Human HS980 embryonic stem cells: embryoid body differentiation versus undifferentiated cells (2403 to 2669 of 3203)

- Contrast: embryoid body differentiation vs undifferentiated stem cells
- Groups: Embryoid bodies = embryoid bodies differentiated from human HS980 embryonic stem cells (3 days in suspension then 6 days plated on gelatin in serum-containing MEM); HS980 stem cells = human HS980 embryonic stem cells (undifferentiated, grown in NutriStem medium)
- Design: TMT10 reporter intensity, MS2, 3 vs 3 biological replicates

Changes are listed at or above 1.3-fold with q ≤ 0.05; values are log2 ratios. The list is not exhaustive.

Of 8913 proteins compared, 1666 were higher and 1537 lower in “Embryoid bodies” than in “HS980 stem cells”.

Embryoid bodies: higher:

| Gene | Accession | Name | Log2 fold change | Consistent replicates | q |
| --- | --- | --- | --- | --- | --- |
| SH3GLB2 | Q9NR46 | Endophilin-B2 | +0.5 | 3/3 | 2e-06 |
| DKK3 | Q9UBP4 | Dickkopf-related protein 3 | +0.5 | 3/3 | 7e-05 |
| USP24 | Q9UPU5 | Ubiquitin carboxyl-terminal hydrolase 24 | +0.5 | 3/3 | 2e-06 |
| PIK3CA | P42336 | Phosphatidylinositol 4,5-bisphosphate 3-kinase catalytic subunit alpha isoform | +0.5 | 3/3 | 0.005 |
| C15orf38-AP3S2 | A0A0A6YYH1 | Arpin | +0.5 | 3/3 | 8e-06 |
| CBY1 | Q9Y3M2 | Protein chibby homolog 1 | +0.5 | 3/3 | 0.04 |
| RIMKLB | Q9ULI2 | Beta-citrylglutamate synthase B | +0.5 | 3/3 | 2e-05 |
| VPS29 | Q9UBQ0 | Vacuolar protein sorting-associated protein 29 | +0.5 | 3/3 | 3e-06 |
| HINT3 | Q9NQE9 | Adenosine 5'-monophosphoramidase HINT3 | +0.5 | 3/3 | 4e-05 |
| CHMP4C | Q96CF2 | Charged multivesicular body protein 4c | +0.5 | 3/3 | 0.002 |
| PLA2G15 | Q8NCC3 | Lysosomal phospholipase A and acyltransferase | +0.5 | 3/3 | 2e-06 |
| CLCN3 | P51790 | H(+)/Cl(-) exchange transporter 3 | +0.5 | 3/3 | 2e-06 |
| CHMP4B | Q9H444 | Charged multivesicular body protein 4b | +0.5 | 3/3 | 2e-06 |
| VPS8 | Q8N3P4 | Vacuolar protein sorting-associated protein 8 homolog | +0.5 | 3/3 | 2e-06 |
| ARL15 | Q9NXU5 | ADP-ribosylation factor-like protein 15 | +0.5 | 3/3 | 2e-06 |
| P3H2 | Q8IVL5 | Prolyl 3-hydroxylase 2 | +0.5 | 3/3 | 4e-06 |
| IGF2BP3 | O00425 | Insulin-like growth factor 2 mRNA-binding protein 3 | +0.5 | 3/3 | 2e-06 |
| SERAC1 | Q96JX3 | Protein SERAC1 | +0.5 | 3/3 | 0.0001 |
| SYDE2 | Q5VT97 | Rho GTPase-activating protein SYDE2 | +0.5 | 3/3 | 4e-05 |
| POTEE/POTEF | Q6S8J3 | POTE ankyrin domain family member E | +0.5 | 3/3 | 6e-05 |
| VPS18 | Q9P253 | Vacuolar protein sorting-associated protein 18 homolog | +0.5 | 3/3 | 2e-06 |
| PPME1 | Q9Y570 | Protein phosphatase methylesterase 1 | +0.5 | 3/3 | 2e-06 |
| SLC9A1 | P19634 | Sodium/hydrogen exchanger 1 | +0.5 | 3/3 | 3e-06 |
| PRKACA | P17612 | cAMP-dependent protein kinase catalytic subunit alpha | +0.5 | 3/3 | 2e-06 |
| SLC25A17 | O43808 | Peroxisomal membrane protein PMP34 | +0.5 | 3/3 | 0.001 |
| BLOC1S6 | Q9UL45 | Biogenesis of lysosome-related organelles complex 1 subunit 6 | +0.5 | 3/3 | 0.0002 |
| NIPSNAP3A | Q9UFN0 | Protein NipSnap homolog 3A | +0.5 | 3/3 | 3e-06 |
| SNX7 | Q9UNH6 | Sorting nexin-7 | +0.5 | 3/3 | 2e-06 |
| ZNF518A | Q6AHZ1 | Zinc finger protein 518A | +0.5 | 3/3 | 0.001 |
| APPL2 | Q8NEU8 | DCC-interacting protein 13-beta | +0.5 | 3/3 | 2e-06 |
| RCN1 | Q15293 | Reticulocalbin-1 | +0.5 | 3/3 | 2e-06 |
| CYB5R2 | Q6BCY4 | NADH-cytochrome b5 reductase 2 | +0.5 | 3/3 | 2e-06 |
| HACE1 | Q8IYU2 | E3 ubiquitin-protein ligase HACE1 | +0.5 | 3/3 | 9e-05 |
| TFEB | P19484 | Transcription factor EB | +0.5 | 3/3 | 0.002 |
| RSU1 | Q15404 | Ras suppressor protein 1 | +0.5 | 3/3 | 3e-06 |
| RABEP1 | Q15276 | Rab GTPase-binding effector protein 1 | +0.5 | 3/3 | 3e-06 |
| PLEKHG4B | Q96PX9 | Pleckstrin homology domain-containing family G member 4B | +0.5 | 3/3 | 2e-05 |
| LANCL1 | O43813 | Glutathione S-transferase LANCL1 | +0.5 | 3/3 | 2e-06 |
| CTTN | Q14247 | Src substrate cortactin | +0.5 | 3/3 | 3e-06 |
| NLRP2 | Q9NX02 | NACHT, LRR and PYD domains-containing protein 2 | +0.5 | 3/3 | 2e-06 |
| NUDT19 | A8MXV4 | Acyl-coenzyme A diphosphatase NUDT19 | +0.5 | 3/3 | 0.008 |
| BGN | P21810 | Biglycan | +0.5 | 3/3 | 2e-05 |
| ACSF3 | Q4G176 | Malonate--CoA ligase ACSF3, mitochondrial | +0.5 | 3/3 | 3e-06 |
| PEG10 | Q86TG7 | Retrotransposon-derived protein PEG10 | +0.5 | 3/3 | 3e-06 |
| RAB11FIP5 | Q9BXF6 | Rab11 family-interacting protein 5 | +0.5 | 3/3 | 3e-06 |
| PTPN6 | P29350 | Tyrosine-protein phosphatase non-receptor type 6 | +0.5 | 3/3 | 0.002 |
| TMX4 | Q9H1E5 | Thioredoxin-related transmembrane protein 4 | +0.5 | 3/3 | 2e-05 |
| TMEM9B | Q9NQ34 | Transmembrane protein 9B | +0.5 | 3/3 | 6e-05 |
| VAMP2 | P63027 | Vesicle-associated membrane protein 2 | +0.5 | 3/3 | 0.0002 |
| DGKA | P23743 | Diacylglycerol kinase alpha | +0.5 | 3/3 | 3e-06 |
| RXRA | P19793 | Retinoic acid receptor RXR-alpha | +0.5 | 3/3 | 0.0004 |
| FAM98C | Q17RN3 | Protein FAM98C | +0.5 | 3/3 | 0.001 |
| PGS1 | Q32NB8 | CDP-diacylglycerol--glycerol-3-phosphate 3-phosphatidyltransferase, mitochondrial | +0.5 | 3/3 | 0.0007 |
| GNPTG | Q9UJJ9 | N-acetylglucosamine-1-phosphotransferase subunit gamma | +0.5 | 3/3 | 3e-05 |
| BCL7C | Q8WUZ0 | B-cell CLL/lymphoma 7 protein family member C | +0.5 | 3/3 | 7e-06 |
| ALDH1A3 | P47895 | Retinaldehyde dehydrogenase 3 | +0.5 | 3/3 | 4e-06 |
| pk | D4Q8H0 | Protein kinase | +0.5 | 3/3 | 0.0003 |
| HYCC1 | H7C0W7 | Hyccin PI4KA lipid kinase complex subunit 1 | +0.5 | 3/3 | 8e-06 |
| OXR1 | Q8N573 | Oxidation resistance protein 1 | +0.5 | 3/3 | 0.0003 |
| COX6C | P09669 | Cytochrome c oxidase subunit 6C | +0.5 | 3/3 | 3e-06 |
| RPRD1B | Q9NQG5 | Regulation of nuclear pre-mRNA domain-containing protein 1B | +0.5 | 3/3 | 3e-06 |
| MED18 | Q9BUE0 | Mediator of RNA polymerase II transcription subunit 18 | +0.5 | 3/3 | 3e-06 |
| FRS2 | Q8WU20 | Fibroblast growth factor receptor substrate 2 | +0.5 | 3/3 | 0.01 |
| CARD8 | Q9Y2G2 | Caspase recruitment domain-containing protein 8 | +0.5 | 3/3 | 0.0003 |
| JAGN1 | Q8N5M9 | Protein jagunal homolog 1 | +0.5 | 3/3 | 2e-05 |
| AP2A2 | O94973 | AP-2 complex subunit alpha-2 | +0.5 | 3/3 | 4e-05 |
| EPM2AIP1 | Q7L775 | EPM2A-interacting protein 1 | +0.5 | 3/3 | 5e-06 |
| RPS6KB2 | Q9UBS0 | Ribosomal protein S6 kinase beta-2 | +0.5 | 3/3 | 1e-05 |
| PPP6R2 | O75170 | Serine/threonine-protein phosphatase 6 regulatory subunit 2 | +0.5 | 3/3 | 6e-06 |
| MAPT | P10636 | Microtubule-associated protein tau | +0.5 | 3/3 | 0.0001 |
| CEP290 | O15078 | Centrosomal protein of 290 kDa | +0.5 | 3/3 | 4e-06 |
| LIPT2 | A6NK58 | Octanoyl-[acyl-carrier-protein]:protein N-octanoyltransferase LIPT2, mitochondrial | +0.5 | 3/3 | 0.0002 |
| SLC25A24 | Q6NUK1 | Mitochondrial adenyl nucleotide antiporter SLC25A24 | +0.5 | 3/3 | 4e-06 |
| SNRNP27 | Q8WVK2 | U4/U6.U5 small nuclear ribonucleoprotein 27 kDa protein | +0.5 | 3/3 | 9e-06 |
| SORBS3 | O60504 | Vinexin | +0.5 | 3/3 | 3e-06 |
| LRRC14 | Q15048 | Leucine-rich repeat-containing protein 14 | +0.5 | 3/3 | 6e-05 |
| HGSNAT | Q68CP4 | Heparan-alpha-glucosaminide N-acetyltransferase | +0.5 | 3/3 | 0.03 |
| NPEPL1 | Q8NDH3 | Probable aminopeptidase NPEPL1 | +0.5 | 3/3 | 3e-06 |
| BHMT | Q93088 | Betaine--homocysteine S-methyltransferase 1 | +0.5 | 3/3 | 0.0004 |
| CTBS | Q01459 | Di-N-acetylchitobiase | +0.5 | 3/3 | 0.0006 |
| LYN | P07948 | Tyrosine-protein kinase Lyn | +0.5 | 3/3 | 3e-06 |
| PI4KA | P42356 | Phosphatidylinositol 4-kinase alpha | +0.5 | 3/3 | 3e-06 |
| WDSUB1 | Q8N9V3 | WD repeat, SAM and U-box domain-containing protein 1 | +0.5 | 3/3 | 3e-06 |
| MED17 | Q9NVC6 | Mediator of RNA polymerase II transcription subunit 17 | +0.5 | 3/3 | 0.003 |
| NR2F6 | P10588 | Nuclear receptor subfamily 2 group F member 6 | +0.5 | 3/3 | 6e-06 |
| CDK5 | Q00535 | Cyclin-dependent kinase 5 | +0.5 | 3/3 | 3e-06 |
| TMBIM6 | P55061 | Bax inhibitor 1 | +0.5 | 3/3 | 3e-06 |
| RAB3IP | Q96QF0 | Rab-3A-interacting protein | +0.5 | 3/3 | 0.001 |
| FBLL1 | A6NHQ2 | RNA 2'-O-methyltransferase FBLL1 | +0.5 | 3/3 | 3e-05 |
| HEXB | P07686 | Beta-hexosaminidase subunit beta | +0.5 | 3/3 | 3e-06 |
| COMMD8 | Q9NX08 | COMM domain-containing protein 8 | +0.5 | 3/3 | 0.0002 |
| PITPNB | P48739 | Phosphatidylinositol transfer protein beta isoform | +0.5 | 3/3 | 4e-06 |
| IRS1 | P35568 | Insulin receptor substrate 1 | +0.5 | 3/3 | 4e-06 |
| HSDL2 | Q6YN16 | Hydroxysteroid dehydrogenase-like protein 2 | +0.5 | 3/3 | 4e-06 |
| SENP7 | Q9BQF6 | Sentrin-specific protease 7 | +0.5 | 3/3 | 0.001 |
| DOCK1 | A0A096LNH6 | Dedicator of cytokinesis 1 | +0.5 | 3/3 | 3e-06 |
| ACSS3 | Q9H6R3 | Acyl-CoA synthetase short-chain family member 3, mitochondrial | +0.5 | 3/3 | 4e-06 |
| QDPR | P09417 | Dihydropteridine reductase | +0.5 | 3/3 | 3e-06 |
| DHRS7 | Q9Y394 | Dehydrogenase/reductase SDR family member 7 | +0.5 | 3/3 | 3e-06 |
| CNN1 | P51911 | Calponin-1 | +0.5 | 3/3 | 4e-06 |
| VPS35L | Q7Z3J2 | VPS35 endosomal protein-sorting factor-like | +0.5 | 3/3 | 2e-05 |
| BCAS3 | Q9H6U6 | BCAS3 microtubule associated cell migration factor | +0.5 | 3/3 | 1e-05 |
| DECR1 | Q16698 | 2,4-dienoyl-CoA reductase [(3E)-enoyl-CoA-producing], mitochondrial | +0.5 | 3/3 | 3e-06 |
| RRAGC | Q9HB90 | Ras-related GTP-binding protein C | +0.5 | 3/3 | 3e-06 |
| TBC1D10B | Q4KMP7 | TBC1 domain family member 10B | +0.5 | 3/3 | 4e-06 |
| PPP3CC | P48454 | Serine/threonine-protein phosphatase 2B catalytic subunit gamma isoform | +0.5 | 3/3 | 0.0002 |
| RRAGA/RRAGB | Q7L523 | Ras-related GTP-binding protein A | +0.5 | 3/3 | 3e-06 |
| ACAD9 | Q9H845 | Complex I assembly factor ACAD9, mitochondrial | +0.5 | 3/3 | 3e-06 |
| ALG3 | Q92685 | Dol-P-Man:Man(5)GlcNAc(2)-PP-Dol alpha-1,3-mannosyltransferase | +0.5 | 3/3 | 0.0001 |
| SIL1 | Q9H173 | Nucleotide exchange factor SIL1 | +0.5 | 3/3 | 4e-06 |
| ARMCX3 | Q9UH62 | Armadillo repeat-containing X-linked protein 3 | +0.5 | 3/3 | 3e-06 |
| COL4A2 | P08572 | Collagen alpha-2(IV) chain | +0.5 | 3/3 | 3e-06 |
| LHFPL2 | Q6ZUX7 | LHFPL tetraspan subfamily member 2 protein | +0.5 | 3/3 | 0.0007 |
| EML2 | O95834 | Echinoderm microtubule-associated protein-like 2 | +0.5 | 3/3 | 0.0001 |
| ADGRG1 | Q9Y653 | Adhesion G-protein coupled receptor G1 | +0.5 | 3/3 | 0.0008 |
| KDM1B | Q8NB78 | Lysine-specific histone demethylase 2 | +0.5 | 3/3 | 8e-05 |
| KCTD15 | Q96SI1 | BTB/POZ domain-containing protein KCTD15 | +0.5 | 3/3 | 3e-05 |
| MESD | Q14696 | LRP chaperone MESD | +0.5 | 3/3 | 2e-06 |
| PLXDC2 | Q6UX71 | Plexin domain-containing protein 2 | +0.5 | 3/3 | 4e-05 |
| PIK3CB | P42338 | Phosphatidylinositol 4,5-bisphosphate 3-kinase catalytic subunit beta isoform | +0.5 | 3/3 | 2e-05 |
| GNB2 | P62879 | Guanine nucleotide-binding protein G(I)/G(S)/G(T) subunit beta-2 | +0.5 | 3/3 | 3e-05 |
| RNF123 | Q5XPI4 | E3 ubiquitin-protein ligase RNF123 | +0.5 | 3/3 | 6e-06 |
| LAMTOR5 | O43504 | Ragulator complex protein LAMTOR5 | +0.5 | 3/3 | 4e-06 |
| ZNF737 | O75373 | Zinc finger protein 737 | +0.5 | 3/3 | 9e-05 |
| PFN2 | C9J0J7 | Profilin | +0.5 | 3/3 | 4e-06 |
| YWHAZ | P63104 | 14-3-3 protein zeta/delta | +0.5 | 3/3 | 3e-06 |
| TBL2 | Q9Y4P3 | Transducin beta-like protein 2 | +0.5 | 3/3 | 4e-06 |
| PON2 | Q15165 | Serum paraoxonase/arylesterase 2 | +0.5 | 3/3 | 4e-06 |
| AGTRAP | Q6RW13 | Type-1 angiotensin II receptor-associated protein | +0.5 | 3/3 | 9e-06 |
| TMEM109 | Q9BVC6 | Voltage-gated monoatomic cation channel TMEM109 | +0.5 | 3/3 | 7e-05 |
| UBQLN4 | Q9NRR5 | Ubiquilin-4 | +0.5 | 3/3 | 0.0001 |
| CAPZA1 | P52907 | F-actin-capping protein subunit alpha-1 | +0.5 | 3/3 | 4e-06 |
| APOE | P02649 | Apolipoprotein E | +0.5 | 3/3 | 3e-06 |
| SLC39A13 | Q96H72 | Zinc transporter ZIP13 | +0.5 | 3/3 | 0.006 |

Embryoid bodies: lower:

| Gene name | Accession | Protein name | Log2 fold change | Consistent replicates | q |
| --- | --- | --- | --- | --- | --- |
| ARHGEF10 | O15013 | Rho guanine nucleotide exchange factor 10 | -0.4 | 3/3 | 6e-06 |
| IFRD2 | Q12894 | Interferon-related developmental regulator 2 | -0.4 | 3/3 | 0.0003 |
| KPNA3 | O00505 | Importin subunit alpha-4 | -0.4 | 3/3 | 7e-06 |
| ARHGAP4 | P98171 | Rho GTPase-activating protein 4 | -0.4 | 3/3 | 7e-06 |
| SYDE1 | Q6ZW31 | Rho GTPase-activating protein SYDE1 | -0.4 | 3/3 | 0.0003 |
| DDX18 | Q9NVP1 | ATP-dependent RNA helicase DDX18 | -0.4 | 3/3 | 7e-06 |
| MCM2 | P49736 | DNA replication licensing factor MCM2 | -0.4 | 3/3 | 7e-06 |
| SLAIN1 | Q8ND83 | SLAIN motif-containing protein 1 | -0.4 | 3/3 | 0.001 |
| MRPS16 | Q9Y3D3 | Small ribosomal subunit protein bS16m | -0.4 | 3/3 | 7e-06 |
| ARHGEF19 | Q8IW93 | Rho guanine nucleotide exchange factor 19 | -0.4 | 3/3 | 0.002 |
| CSNK2A1/CSNK2A3 | P68400 | Casein kinase II subunit alpha | -0.4 | 3/3 | 7e-06 |
| C11orf98 | E9PRG8 | Uncharacterized protein C11orf98 | -0.4 | 3/3 | 9e-06 |
| FANCA | O15360 | Fanconi anemia group A protein | -0.4 | 3/3 | 7e-05 |
| RPL37 | P61927 | Large ribosomal subunit protein eL37 | -0.4 | 3/3 | 7e-05 |
| E2F4 | Q16254 | Transcription factor E2F4 | -0.4 | 3/3 | 5e-05 |
| RPS8 | P62241 | Small ribosomal subunit protein eS8 | -0.4 | 3/3 | 7e-06 |
| HK2 | P52789 | Hexokinase-2 | -0.4 | 3/3 | 7e-06 |
| EEF2 | P13639 | Elongation factor 2 | -0.4 | 3/3 | 7e-06 |
| KIAA1143 | Q96AT1 | Uncharacterized protein KIAA1143 | -0.4 | 3/3 | 7e-06 |
| RTEL1 | Q9NZ71 | Regulator of telomere elongation helicase 1 | -0.4 | 3/3 | 0.003 |
| RPS19 | P39019 | Small ribosomal subunit protein eS19 | -0.4 | 3/3 | 6e-06 |
| TEDC1 | Q86SX3 | Tubulin epsilon and delta complex protein 1 | -0.4 | 3/3 | 0.002 |
| EARS2 | Q5JPH6 | Nondiscriminating glutamyl-tRNA synthetase EARS2, mitochondrial | -0.4 | 3/3 | 7e-06 |
| LARS2 | Q15031 | Leucine--tRNA ligase, mitochondrial | -0.4 | 3/3 | 7e-06 |
| TMEM98 | Q9Y2Y6 | Transmembrane protein 98 | -0.4 | 3/3 | 3e-05 |
| RPS29 | P62273 | Small ribosomal subunit protein uS14 | -0.4 | 3/3 | 9e-06 |
| GADD45GIP1 | Q8TAE8 | Large ribosomal subunit protein mL64 | -0.4 | 3/3 | 0.0001 |
| RPL7 | P18124 | Large ribosomal subunit protein uL30 | -0.4 | 3/3 | 7e-06 |
| PRKD3 | O94806 | Serine/threonine-protein kinase D3 | -0.4 | 3/3 | 0.0006 |
| NET1 | Q7Z628 | Neuroepithelial cell-transforming gene 1 protein | -0.4 | 3/3 | 3e-05 |
| TMA7/TMA7B | Q9Y2S6 | Translation machinery-associated protein 7 | -0.4 | 3/3 | 2e-05 |
| CADPS | Q9ULU8 | Calcium-dependent secretion activator 1 | -0.4 | 3/3 | 1e-05 |
| FSCN1 | Q16658 | Fascin | -0.4 | 3/3 | 6e-06 |
| TAGLN3 | Q9UI15 | Transgelin-3 | -0.4 | 3/3 | 0.0003 |
| CCN2 | P29279 | CCN family member 2 | -0.4 | 3/3 | 8e-06 |
| ZNF850 | A8MQ14 | Zinc finger protein 850 | -0.4 | 3/3 | 0.0006 |
| POP7 | O75817 | Ribonuclease P protein subunit p20 | -0.4 | 3/3 | 7e-06 |
| ZNF670 | Q9BS34 | Zinc finger protein 670 | -0.4 | 3/3 | 0.001 |
| E2F6 | O75461 | Transcription factor E2F6 | -0.4 | 3/3 | 0.002 |
| ISCA2 | Q86U28 | Iron-sulfur cluster assembly 2 homolog, mitochondrial | -0.4 | 3/3 | 3e-05 |
| ECPAS | Q5VYK3 | Proteasome adapter and scaffold protein ECM29 | -0.4 | 3/3 | 7e-06 |
| CBX6 | O95503 | Chromobox protein homolog 6 | -0.4 | 3/3 | 0.0002 |
| KLHL12 | Q53G59 | Kelch-like protein 12 | -0.4 | 3/3 | 0.003 |
| PRRC2A | P48634 | Protein PRRC2A | -0.4 | 3/3 | 8e-06 |
| RPL24 | P83731 | Large ribosomal subunit protein eL24 | -0.4 | 3/3 | 2e-05 |
| ARHGEF28 | Q8N1W1 | Rho guanine nucleotide exchange factor 28 | -0.4 | 3/3 | 0.001 |
| USP33 | Q8TEY7 | Ubiquitin carboxyl-terminal hydrolase 33 | -0.4 | 3/3 | 1e-05 |
| TM2D3 | Q9BRN9 | TM2 domain-containing protein 3 | -0.4 | 3/3 | 0.03 |
| IDH3B | O43837 | Isocitrate dehydrogenase [NAD] subunit beta, mitochondrial | -0.4 | 3/3 | 8e-06 |
| SIK3 | Q9Y2K2 | Serine/threonine-protein kinase SIK3 | -0.4 | 3/3 | 0.0001 |
| HERC2 | O95714 | E3 ubiquitin-protein ligase HERC2 | -0.4 | 3/3 | 7e-06 |
| EIF2AK4 | Q9P2K8 | eIF-2-alpha kinase GCN2 | -0.4 | 3/3 | 8e-06 |
| POGLUT2 | Q6UW63 | Protein O-glucosyltransferase 2 | -0.4 | 3/3 | 8e-06 |
| DAP3 | P51398 | Small ribosomal subunit protein mS29 | -0.4 | 3/3 | 8e-06 |
| POLR1E | Q9GZS1 | DNA-directed RNA polymerase I subunit RPA49 | -0.4 | 3/3 | 8e-06 |
| MCMBP | Q9BTE3 | Mini-chromosome maintenance complex-binding protein | -0.4 | 3/3 | 8e-06 |
| CGNL1 | Q0VF96 | Cingulin-like protein 1 | -0.4 | 3/3 | 8e-06 |
| ARHGAP26 | Q9UNA1 | Rho GTPase-activating protein 26 | -0.4 | 3/3 | 4e-05 |
| ZBTB48 | P10074 | Zinc finger and BTB domain-containing protein 48 | -0.4 | 3/3 | 0.001 |
| MEN1 | O00255 | Menin | -0.4 | 3/3 | 7e-06 |
| ZC3H10 | Q96K80 | Zinc finger CCCH domain-containing protein 10 | -0.4 | 3/3 | 0.008 |
| RPL36 | Q9Y3U8 | Large ribosomal subunit protein eL36 | -0.4 | 3/3 | 3e-05 |
| CEP55 | Q53EZ4 | Centrosomal protein of 55 kDa | -0.4 | 3/3 | 7e-06 |
| NDUFAF7 | Q7L592 | Protein arginine methyltransferase NDUFAF7, mitochondrial | -0.4 | 3/3 | 1e-05 |
| DDX56 | Q9NY93 | Probable ATP-dependent RNA helicase DDX56 | -0.4 | 3/3 | 7e-06 |
| CDCA3 | Q99618 | Cell division cycle-associated protein 3 | -0.4 | 3/3 | 4e-05 |
| NOC4L | Q9BVI4 | Nucleolar complex protein 4 homolog | -0.4 | 3/3 | 8e-06 |
| CRMP1 | E9PD68 | Dihydropyrimidinase-related protein 1 | -0.4 | 3/3 | 8e-06 |
| RPAP2 | Q8IXW5 | Putative RNA polymerase II subunit B1 CTD phosphatase RPAP2 | -0.4 | 3/3 | 8e-06 |
| BRK1 | Q8WUW1 | Protein BRICK1 | -0.4 | 3/3 | 0.001 |
| UGP2 | Q16851 | UTP--glucose-1-phosphate uridylyltransferase | -0.4 | 3/3 | 9e-06 |
| EHMT2 | Q96KQ7 | Histone-lysine N-methyltransferase EHMT2 | -0.4 | 3/3 | 6e-06 |
| PDZD11 | Q5EBL8 | PDZ domain-containing protein 11 | -0.4 | 3/3 | 5e-06 |
| TRMU | O75648 | Mitochondrial tRNA-specific 2-thiouridylase 1 | -0.4 | 3/3 | 2e-05 |
| OTUD6B | Q8N6M0 | Deubiquitinase OTUD6B | -0.4 | 3/3 | 1e-05 |
| PCK2 | Q16822 | Phosphoenolpyruvate carboxykinase [GTP], mitochondrial | -0.4 | 3/3 | 7e-06 |
| SMIM7 | Q9BQ49 | Small integral membrane protein 7 | -0.4 | 3/3 | 0.004 |
| RNF146 | Q9NTX7 | E3 ubiquitin-protein ligase RNF146 | -0.4 | 3/3 | 0.0002 |
| PIAS4 | Q8N2W9 | E3 SUMO-protein ligase PIAS4 | -0.4 | 3/3 | 7e-06 |
| SURF6 | O75683 | Surfeit locus protein 6 | -0.4 | 3/3 | 8e-06 |
| TBC1D15 | Q8TC07 | TBC1 domain family member 15 | -0.4 | 3/3 | 6e-06 |
| THAP11 | Q96EK4 | THAP domain-containing protein 11 | -0.4 | 3/3 | 3e-05 |
| CKAP5 | Q14008 | Cytoskeleton-associated protein 5 | -0.4 | 3/3 | 8e-06 |
| MRPL50 | Q8N5N7 | Large ribosomal subunit protein mL50 | -0.4 | 3/3 | 3e-05 |
| TRABD | Q9H4I3 | TraB domain-containing protein | -0.4 | 3/3 | 8e-06 |
| RPLP0/RPLP0P6 | P05388 | Large ribosomal subunit protein uL10 | -0.4 | 3/3 | 8e-06 |
| MKKS | Q9HB66 | Alternative protein MKKS | -0.4 | 3/3 | 0.0009 |
| ERF | P50548 | ETS domain-containing transcription factor ERF | -0.4 | 3/3 | 2e-05 |
| METTL13 | Q8N6R0 | eEF1A lysine and N-terminal methyltransferase | -0.4 | 3/3 | 6e-06 |
| KIF5A | Q12840 | Kinesin heavy chain isoform 5A | -0.4 | 3/3 | 9e-06 |
| ZNF195 | O14628 | Zinc finger protein 195 | -0.4 | 3/3 | 1e-05 |
| COX11 | Q9Y6N1 | Cytochrome c oxidase assembly protein COX11, mitochondrial | -0.4 | 3/3 | 0.0004 |
| FANCI | Q9NVI1 | Fanconi anemia group I protein | -0.4 | 3/3 | 9e-06 |
| GFER | P55789 | FAD-linked sulfhydryl oxidase ALR | -0.4 | 3/3 | 0.0001 |
| BRAT1 | Q6PJG6 | Integrator complex assembly factor BRAT1 | -0.4 | 3/3 | 8e-06 |
| SIPA1 | Q96FS4 | Signal-induced proliferation-associated protein 1 | -0.4 | 3/3 | 0.0002 |
| ATP6AP2 | O75787 | Renin receptor | -0.4 | 3/3 | 9e-06 |
| BMS1 | Q14692 | Ribosome biogenesis protein BMS1 homolog | -0.4 | 3/3 | 9e-06 |
| MPHOSPH10 | O00566 | U3 small nucleolar ribonucleoprotein protein MPP10 | -0.4 | 3/3 | 9e-06 |
| UTP3 | Q9NQZ2 | Something about silencing protein 10 | -0.4 | 3/3 | 0.001 |
| RPS18 | P62269 | Small ribosomal subunit protein uS13 | -0.4 | 3/3 | 9e-06 |
| ZNF646 | O15015 | Zinc finger protein 646 | -0.4 | 3/3 | 6e-05 |
| RPS26/RPS26P11 | P62854 | Small ribosomal subunit protein eS26 | -0.4 | 3/3 | 2e-05 |
| CHD1 | O14646 | Chromodomain-helicase-DNA-binding protein 1 | -0.4 | 3/3 | 9e-06 |
| ZNHIT2 | Q9UHR6 | Zinc finger HIT domain-containing protein 2 | -0.4 | 3/3 | 3e-05 |
| RPS12 | P25398 | Small ribosomal subunit protein eS12 | -0.4 | 3/3 | 8e-06 |
| SLC4A7 | Q9Y6M7 | Sodium bicarbonate cotransporter 3 | -0.4 | 3/3 | 9e-06 |
| NUDT16L1 | Q9BRJ7 | Tudor-interacting repair regulator protein | -0.4 | 3/3 | 6e-06 |
| NOTCH3 | Q9UM47 | Neurogenic locus notch homolog protein 3 | -0.4 | 3/3 | 9e-06 |
| GTPBP1 | O00178 | GTP-binding protein 1 | -0.4 | 3/3 | 9e-06 |
| ACOT8 | O14734 | Acyl-coenzyme A thioesterase 8 | -0.4 | 3/3 | 1e-05 |
| SETX | Q7Z333 | Probable helicase senataxin | -0.4 | 3/3 | 9e-06 |
| WRN | Q14191 | Bifunctional 3'-5' exonuclease/ATP-dependent helicase WRN | -0.4 | 3/3 | 9e-06 |
| BAZ1B | Q9UIG0 | Tyrosine-protein kinase BAZ1B | -0.4 | 3/3 | 9e-06 |
| ZFAND5 | O76080 | AN1-type zinc finger protein 5 | -0.4 | 3/3 | 8e-06 |
| PANK1 | Q8TE04 | Pantothenate kinase 1 | -0.4 | 3/3 | 9e-06 |
| RPL37A | P61513 | Large ribosomal subunit protein eL43 | -0.4 | 3/3 | 8e-05 |
| CRADD | P78560 | Death domain-containing protein CRADD | -0.4 | 3/3 | 0.007 |
| PGAM5 | Q96HS1 | Serine/threonine-protein phosphatase PGAM5, mitochondrial | -0.4 | 3/3 | 7e-06 |
| SNUPN | O95149 | Snurportin-1 | -0.4 | 3/3 | 0.0001 |
| SLC16A2 | P36021 | Monocarboxylate transporter 8 | -0.4 | 3/3 | 0.0005 |
| ALG14 | Q96F25 | UDP-N-acetylglucosamine transferase subunit ALG14 | -0.4 | 3/3 | 0.0001 |
| GOLPH3L | Q9H4A5 | Golgi phosphoprotein 3-like | -0.4 | 3/3 | 9e-06 |
| RANGRF | Q9HD47 | Ran guanine nucleotide release factor | -0.4 | 3/3 | 7e-05 |
| ICA1L | Q8NDH6 | Islet cell autoantigen 1-like protein | -0.4 | 3/3 | 6e-05 |
| RPS17 | P08708 | Small ribosomal subunit protein eS17 | -0.4 | 3/3 | 1e-05 |
| MRPS5 | P82675 | Small ribosomal subunit protein uS5m | -0.4 | 3/3 | 1e-05 |
| MRPL20 | Q9BYC9 | Large ribosomal subunit protein bL20m | -0.4 | 3/3 | 1e-05 |
| AAAS | Q9NRG9 | Aladin | -0.4 | 3/3 | 8e-06 |
| PRRC2C | Q9Y520 | Protein PRRC2C | -0.4 | 3/3 | 3e-05 |
| PEX5 | P50542 | Peroxisomal targeting signal 1 receptor | -0.4 | 3/3 | 4e-05 |
| HYPK | Q9NX55 | Huntingtin-interacting protein K | -0.4 | 3/3 | 8e-06 |
| PRUNE2 | Q8WUY3 | Protein prune homolog 2 | -0.4 | 3/3 | 0.001 |